Title: Bos taurus SH3BGRL2 – SH3 domain-binding glutamic acid-rich-like protein 2 [A4IFC4]

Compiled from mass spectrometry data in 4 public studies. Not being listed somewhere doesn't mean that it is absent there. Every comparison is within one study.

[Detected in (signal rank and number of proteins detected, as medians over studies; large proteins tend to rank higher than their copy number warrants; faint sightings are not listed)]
- vitreous humor | rank 420 of 1200 (1 study)
- blastocyst | rank 1500 of 2300 (1 study)
- kidney | rank 3000 of 5200 (1 study)

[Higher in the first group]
- blastocyst vs 8-12 cell stage, in pools of 4 in vivo-developed embryos from Holstein donor cows: 6.5× (n=4)